**MRPL54 (Mitochondrial ribosomal protein L54), Sus scrofa [I3LN63]**

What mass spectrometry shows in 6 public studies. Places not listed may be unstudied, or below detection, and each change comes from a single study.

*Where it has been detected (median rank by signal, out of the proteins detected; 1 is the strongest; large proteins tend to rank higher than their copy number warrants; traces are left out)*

cecum	rank 1300 of 3500 (1 study)
liver	rank 2700 of 5600 (1 study)
proximal colon	rank 2100 of 3500 (1 study)
anterior pituitary cells	rank 2900 of 6400 (1 study)
distal colon	rank 2100 of 3200 (1 study)
longissimus dorsi muscle	rank 2900 of 5100 (1 study)
pancreatic ductal organoids	rank 4300 of 8300 (1 study)

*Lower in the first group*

Duchenne muscular dystrophy model (DMD exon 52 deletion) vs wild type, in skeletal muscle (tibialis cranialis) of 3.5-month-old pigs: 1.7× (n=3)